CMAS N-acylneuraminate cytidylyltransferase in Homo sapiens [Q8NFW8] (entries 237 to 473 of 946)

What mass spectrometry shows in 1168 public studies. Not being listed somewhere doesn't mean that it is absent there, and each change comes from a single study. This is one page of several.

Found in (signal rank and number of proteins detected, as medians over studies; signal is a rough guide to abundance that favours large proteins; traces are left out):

- liver spheroids — no. 1600 of 5900 (1 study)
- JHOC-5 cells — no. 1800 of 6900 (2 studies, 1700 to 1800)
- colon organoids — no. 1200 of 3300 (3 studies, 500 to 1600)
- SET-2 cells — no. 1600 of 5900 (1 study)
- mobilized peripheral blood CD34+ cells — no. 1900 of 8300 (1 study)
- OVCAR-3 cells — no. 2000 of 8700 (2 studies, 1200 to 2800)
- frontal cortex — no. 1300 of 3900 (4 studies, 780 to 2500)
- patient-derived glioblastoma cells — no. 1400 of 4100 (1 study)
- colorectal tumor — no. 1400 of 4000 (5 studies, 1100 to 2100)
- hippocampus — no. 1400 of 4200 (3 studies, 980 to 2200)
- renal proximal tubular epithelial cells — no. 1900 of 7500 (1 study)
- RC-K8 cells — no. 1900 of 7800 (1 study)
- cardiac organoids — no. 1600 of 5200 (2 studies, 1500 to 1600)
- LN-229 cells — no. 1200 of 2900 (1 study)
- leukemic stem/progenitor cells — no. 1900 of 7800 (1 study)
- OCI-Ly1 cells — no. 1900 of 7900 (1 study)
- pericytes (Homo sapiens with Human immunodeficiency virus 1 with Severe acute respiratory syndrome coronavirus 2) — no. 1700 of 6500 (1 study)
- QBI-293 cells — no. 1800 of 7000 (1 study)
- gastric cancer cell lines — no. 1900 of 7500 (1 study)
- LNCaP cells — no. 1700 of 6000 (7 studies, 580 to 2300)
- pericytes (Homo sapiens with Severe acute respiratory syndrome coronavirus 2) — no. 1800 of 6500 (1 study)
- induced pluripotent stem cells — no. 1900 of 7300 (18 studies, middle half 1500 to 2400)
- kidney tubulointerstitium — no. 1800 of 6800 (1 study)
- osteoblasts — no. 1800 of 7100 (1 study)
- ovarian tumor — no. 1900 of 7300 (3 studies, 1500 to 3000)
- CD8+ CAR-T cells — no. 1800 of 6400 (1 study)
- peripheral blood leukocytes — no. 1400 of 4100 (1 study)
- iPSC-derived cardiac cells — no. 1800 of 6800 (1 study)
- Flp-In 293 cells — no. 1900 of 7700 (1 study)
- glioblastoma tumor — no. 1300 of 3100 (1 study)
- TEX cells — no. 1800 of 6800 (1 study)
- brain — no. 1500 of 4700 (5 studies, 960 to 1800)
- skeletal muscle myotubes — no. 1300 of 3400 (2 studies, 1100 to 1500)
- renal proximal tubular epithelial cells (Homo sapiens with BK polyomavirus) — no. 2000 of 7500 (1 study)
- PSN1 cells — no. 2100 of 8900 (1 study)
- NCI-H2030 cells — no. 1700 of 5600 (2 studies, 1500 to 1900)
- HFFF2 cells — no. 1800 of 6700 (1 study)
- ovarian carcinoma — no. 1500 of 4400 (1 study)
- iPSC-derived endothelial cells — no. 1900 of 6700 (1 study)
- U1 cells (Homo sapiens with Human immunodeficiency virus 1) — no. 1800 of 6400 (1 study)
- occipital cortex — no. 1400 of 3800 (1 study)
- jejunal mucosa — no. 1800 of 6400 (1 study)
- Capan-2 cells — no. 1600 of 4900 (1 study)
- AGS cells — no. 1700 of 5300 (3 studies, 1500 to 2100)
- nasal mucosa — no. 1400 of 4000 (1 study)
- DKFZ-BT66 cells — no. 1700 of 5700 (1 study)
- transplanted colon organoids — no. 1600 of 4700 (1 study)
- gastric tumor stroma — no. 900 of 1500 (1 study)
- EBC-1 cells — no. 1600 of 5000 (2 studies, 1600 to 1700)
- prostate cancer cells — no. 2100 of 8400 (2 studies, 2000 to 2200)
- microglia — no. 1900 of 7200 (1 study)
- PEO1 cells — no. 1800 of 6300 (1 study)
- olfactory bulb — no. 1300 of 3000 (2 studies, 1200 to 1400)
- HMy2.C1R cells — no. 2000 of 7700 (1 study)
- A-498 cells — no. 1700 of 5300 (2 studies, 1600 to 1800)
- A549 cells (Homo sapiens with Human adenovirus C serotype 5) — no. 1700 of 5600 (1 study)
- differentiated neural progenitor cells — no. 1800 of 5900 (1 study)
- mesenchymal stem cells — no. 1600 of 4800 (4 studies, 1200 to 2400)
- stem cell-derived cerebral organoids — no. 1700 of 5600 (1 study)
- Hs 578T cells — no. 1700 of 5600 (2 studies, 1700 to 1800)
- Mast97 cells — no. 2200 of 8700 (1 study)
- 1411H cells — no. 1100 of 2100 (1 study)
- NCI-H23 cells — no. 1700 of 5400 (2 studies, 1600 to 1900)
- craniopharyngioma — no. 1400 of 3600 (1 study)
- endothelial colony forming cells — no. 2100 of 8300 (1 study)
- NCI-H1975 cells — no. 2100 of 7900 (1 study)
- Jurkat cells — no. 1900 of 6500 (15 studies, middle half 1600 to 2400)
- A375R cells — no. 1800 of 5600 (1 study)
- sperm — no. 1400 of 3300 (8 studies, middle half 900 to 1900)
- brain endothelial cells — no. 2200 of 8500 (1 study)
- pancreatic stroma — no. 1700 of 5300 (1 study)
- dermal interstitial fluid — no. 850 of 1300 (1 study)
- WI-38 cells — no. 1200 of 2500 (1 study)
- internal thoracic artery endothelial cells — no. 1300 of 3000 (1 study)
- astrocytes — no. 1800 of 5600 (1 study)
- pancreatic duct-like organoids — no. 1700 of 5200 (2 studies, 1500 to 1900)
- LP-1 cells — no. 2100 of 8100 (1 study)
- OPM-2 cells — no. 2100 of 8100 (1 study)
- D283 Med cells — no. 2300 of 9600 (1 study)
- lung adenocarcinoma cells — no. 2000 of 7100 (2 studies, 1500 to 2500)
- lentoid bodies — no. 2200 of 8700 (1 study)
- endothelial cells — no. 1600 of 4300 (1 study)
- LOUCY cells — no. 1500 of 3600 (1 study)
- LM3 cells — no. 1700 of 5300 (1 study)
- brainstem — no. 1500 of 4000 (1 study)
- CD34+ bone marrow cells — no. 1500 of 4100 (1 study)
- trigeminal ganglion — no. 1200 of 2300 (1 study)
- dorsolateral prefrontal cortex — no. 1300 of 2800 (1 study)
- UT-7 cells — no. 1900 of 5900 (1 study)
- lung — no. 1500 of 4000 (8 studies, middle half 1400 to 1700)
- MAST109 cells — no. 2300 of 8700 (1 study)
- valve interstitial cells — no. 2100 of 7600 (1 study)
- T-ALL cells — no. 1700 of 4800 (2 studies, 1300 to 2100)
- RKO cells — no. 1900 of 5900 (7 studies, 1100 to 2900)
- BJ-5ta cells — no. 2000 of 6400 (1 study)
- Huh7 cells — no. 2100 of 7400 (9 studies, middle half 2100 to 3500)
- 22Rv1 cells — no. 1800 of 5100 (8 studies, middle half 1400 to 2200)
- U-87 MG cells — no. 1800 of 5200 (4 studies, 1500 to 2300)
- brain organoids (Homo sapiens with Oropouche virus) — no. 1800 of 5200 (1 study)
- astrocytes (Homo sapiens with Severe acute respiratory syndrome coronavirus 2) — no. 1900 of 5600 (1 study)
- HT-29 cells — no. 2100 of 7500 (5 studies, 1900 to 3300)
- T2 cells — no. 1700 of 4700 (1 study)
- NB4 cells — no. 1700 of 4900 (2 studies, 1600 to 1900)
- low-grade serous ovarian cancer cells — no. 1500 of 3400 (1 study)
- AML blasts — no. 1900 of 5800 (2 studies, 1500 to 2300)
- astrocytes (Homo sapiens with Human immunodeficiency virus 1 with Severe acute respiratory syndrome coronavirus 2) — no. 1900 of 5600 (1 study)
- HEK293 Flp-In cells — no. 2300 of 8400 (1 study)
- SCC13 cells — no. 1700 of 4400 (1 study)
- Huh7 cells (Homo sapiens with MERS coronavirus) — no. 2100 of 6900 (1 study)
- umbilical vein endothelial cells — no. 1900 of 5600 (4 studies, 1600 to 2200)
- entorhinal cortex — no. 1800 of 4800 (1 study)
- epidermis of skin equivalent — no. 1500 of 3700 (1 study)
- OV231 cells — no. 2200 of 7200 (1 study)
- HLE-B3 cells — no. 1700 of 4600 (1 study)
- BE(2)-C cells — no. 2200 of 7400 (1 study)
- proximal tubular epithelial cells — no. 2000 of 6400 (1 study)
- GAMG cells — no. 2100 of 7000 (2 studies, 1300 to 3000)
- RPE1 cells — no. 1800 of 5100 (2 studies, 1300 to 2300)
- pancreatic ductal adenocarcinoma xenograft (Homo sapiens with Mus musculus) — no. 1400 of 2800 (1 study)
- T47D cells — no. 1700 of 4300 (8 studies, middle half 1300 to 2200)
- MCF-7 cells — no. 1800 of 5200 (26 studies, middle half 1500 to 2200)
- RT-112 cells — no. 1300 of 2600 (1 study)
- podocytes — no. 1300 of 2700 (2 studies, 1200 to 1500)
- adrenal medulla — no. 1300 of 2400 (1 study)
- DAOY cells — no. 2000 of 5900 (2 studies, 1900 to 2000)
- MDA-MB-468 cells — no. 1900 of 5600 (5 studies, 1400 to 2300)
- stratum corneum — no. 1600 of 3500 (1 study)
- soleus muscle — no. 1800 of 4700 (2 studies, 1400 to 2200)
- HUVEC — no. 2100 of 6500 (5 studies, 2000 to 2300)
- cancer cell lines — no. 2200 of 6900 (2 studies, 1800 to 2600)
- C-28/I2 cells — no. 1600 of 3800 (1 study)
- temporal lobe — no. 1600 of 3800 (1 study)
- myocardium — no. 2000 of 6000 (1 study)
- MCF10A cells — no. 2000 of 6000 (8 studies, middle half 1800 to 2200)
- THP-1 cells — no. 1900 of 5400 (14 studies, middle half 1200 to 2700)
- Ishikawa cells — no. 1900 of 5400 (2 studies, 1300 to 2500)
- epidermis — no. 1100 of 1900 (1 study)
- kidney — no. 1600 of 3600 (6 studies, 1300 to 2300)
- LNCaP AI cells — no. 2200 of 6700 (1 study)
- ventricular zone — no. 1300 of 2600 (1 study)
- HEK293 cells — no. 2100 of 6100 (43 studies, middle half 1700 to 2400)
- vertebra — no. 2000 of 5700 (1 study)
- MDA-MB-231-LM2 cells — no. 2000 of 5600 (1 study)
- Huh7 cells (Homo sapiens with Severe acute respiratory syndrome coronavirus 2) — no. 2000 of 5900 (2 studies, 1700 to 2400)
- liver sinusoidal endothelial cells — no. 2200 of 6800 (1 study)
- SK-MEL-2 cells — no. 2200 of 6600 (1 study)
- 1BR3-hTERT cells — no. 2300 of 7400 (1 study)
- A549 cells — no. 2100 of 6500 (24 studies, middle half 1900 to 2500)
- white matter — no. 1600 of 3600 (3 studies, 1300 to 2300)
- cholangiocytes — no. 2300 of 7500 (1 study)
- bile duct — no. 1800 of 4600 (1 study)
- perirhinal cortex — no. 1900 of 4900 (1 study)
- intestine — no. 1400 of 2600 (1 study)
- monocyte-derived mature dendritic cells (Homo sapiens with Human alphaherpesvirus 2) — no. 1700 of 3900 (1 study)
- LNCaP-abl cells — no. 1200 of 1900 (1 study)
- 143B cells — no. 1800 of 4500 (1 study)
- MIA PaCa-2 cells — no. 2100 of 6100 (8 studies, middle half 1600 to 2200)
- right atrium — no. 2000 of 5200 (2 studies, 1800 to 2100)
- OECM-1 cells — no. 2200 of 6700 (1 study)
- OV81.2 cells — no. 2300 of 7200 (1 study)
- ReN-derived astrocytes — no. 1300 of 2300 (1 study)
- H1944 cells — no. 1400 of 2700 (1 study)
- cardiac microtissues — no. 1400 of 2800 (1 study)
- vertebra bone marrow — no. 2000 of 5400 (1 study)
- iPSC-derived midbrain progenitor cells — no. 2200 of 6700 (1 study)
- high-grade glioma — no. 1800 of 4600 (1 study)
- kidney tubules — no. 1900 of 5000 (1 study)
- terminal ileum — no. 1100 of 1500 (1 study)
- A549 cells (Homo sapiens with Influenza B virus) — no. 2000 of 5300 (1 study)
- mature monocyte-derived dendritic cells (Homo sapiens with human herpesvirus 2) — no. 1700 of 3800 (1 study)
- Expi293F cells — no. 1600 of 3400 (1 study)
- ovarian clear cell carcinoma cells — no. 2100 of 6100 (1 study)
- HFF-1 cells — no. 2300 of 7200 (2 studies, 2100 to 2600)
- MEL202 R625G-DEG cells — no. 2400 of 7900 (1 study)
- induced regulatory T cells — no. 1600 of 3500 (1 study)
- A431 cells — no. 2500 of 7900 (3 studies, 1700 to 2600)
- meibomian gland carcinoma cells — no. 1700 of 3800 (1 study)
- substantia nigra — no. 2000 of 5000 (2 studies, 1600 to 2400)
- SK-MEL-239 cells — no. 1900 of 4700 (1 study)
- spleen — no. 1600 of 3200 (1 study)
- OMM2.3 cells — no. 1600 of 3300 (1 study)
- GSC456 glioblastoma stem cells — no. 2300 of 7000 (1 study)
- U2OS cells — no. 2000 of 5200 (18 studies, middle half 1500 to 2500)
- cancer-associated fibroblasts — no. 2300 of 6700 (2 studies, 2100 to 2400)
- left ventricle myocardium — no. 1500 of 2800 (1 study)
- lymphoma cell lines — no. 2700 of 9100 (1 study)
- JJN-3 cells — no. 2600 of 8400 (1 study)
- thyroid gland — no. 1800 of 4100 (2 studies, 1600 to 2000)
- monocyte-derived macrophages — no. 2100 of 5700 (7 studies, 960 to 2500)
- iPSC-derived microglia — no. 2300 of 6500 (3 studies, 1100 to 2400)
- urine — no. 1300 of 2300 (1 study)
- A375 cells — no. 2200 of 6000 (13 studies, middle half 1800 to 2700)
- left atrium — no. 2000 of 5300 (1 study)
- patient-derived tumoroids — no. 2300 of 6600 (1 study)
- hepatocyte spheroids — no. 1600 of 3200 (3 studies, 1100 to 1700)
- HT-1080 cells — no. 2000 of 5000 (5 studies, 1500 to 2600)
- pheochromocytoma cells — no. 1700 of 3600 (1 study)
- SK-N-BE(2) cells — no. 2300 of 6600 (2 studies, 2100 to 2500)
- T cells — no. 1800 of 3900 (6 studies, 900 to 2900)
- ascending colon — no. 1300 of 2300 (1 study)
- BT-549 cells — no. 2400 of 7000 (3 studies, 2400 to 2600)
- ARPE-19 cells — no. 2300 of 6600 (2 studies, 1500 to 3100)
- breast tumor — no. 1700 of 3700 (8 studies, middle half 1300 to 2000)
- PC-3 cells — no. 2400 of 6900 (7 studies, 1700 to 2700)
- brainstem organoids — no. 1600 of 3000 (1 study)
- epidermal keratinocytes — no. 1700 of 3400 (2 studies, 1100 to 2200)
- SaOS-2 cells — no. 2100 of 5400 (2 studies, 1600 to 2600)
- parietal cortex — no. 1700 of 3700 (1 study)
- H9 embryonic stem cells — no. 1900 of 4600 (1 study)
- ES-2 cells — no. 2000 of 4800 (1 study)
- HaCaT cells — no. 2200 of 5800 (5 studies, 920 to 2600)
- Caki-1 cells — no. 1700 of 3400 (1 study)
- skull — no. 1900 of 4200 (2 studies, 1600 to 2100)
- sputum — no. 1200 of 1800 (1 study)
- aortic smooth muscle cells — no. 2100 of 5300 (1 study)
- A549 cells (Homo sapiens with Severe acute respiratory syndrome coronavirus 2) — no. 1900 of 4500 (3 studies, 1900 to 2000)
- MDA-MB-231 cells — no. 2000 of 5000 (28 studies, middle half 1600 to 2300)
- skin — no. 1800 of 3700 (7 studies, 1300 to 2800)
- H4 cells — no. 2100 of 5100 (1 study)
- Panc 10.05 cells — no. 2100 of 5500 (1 study)
- MOLT-16 cells — no. 1700 of 3400 (1 study)
- RD cells — no. 2600 of 7700 (2 studies, 2400 to 2700)
- HEK293A cells — no. 1900 of 4400 (1 study)
- 3D bone model — no. 1700 of 3300 (1 study)
- OCI cells — no. 1600 of 2900 (1 study)
- U937 cells — no. 2100 of 5400 (6 studies, 1800 to 3400)
- bile — no. 1300 of 2000 (2 studies, 1300 to 1400)
- intermediate monocytes — no. 1900 of 4100 (1 study)
- fibroblasts (Homo sapiens with human cytomegalovirus) — no. 2400 of 6600 (1 study)
- LX-2 cells — no. 2500 of 7300 (2 studies, 1400 to 3600)
- bone marrow stromal stem cells — no. 1800 of 3700 (1 study)
- IMR-90 cells — no. 2500 of 7500 (1 study)
- neural stem cells — no. 2700 of 8400 (2 studies, 2000 to 3400)
- HepG2 cells — no. 2400 of 7000 (16 studies, middle half 1900 to 2800)
- oral squamous cell carcinoma — no. 2000 of 4600 (1 study)
- SW480 and SW620 cells — no. 1800 of 3700 (1 study)
- glioblastoma primary cells — no. 1700 of 3200 (1 study)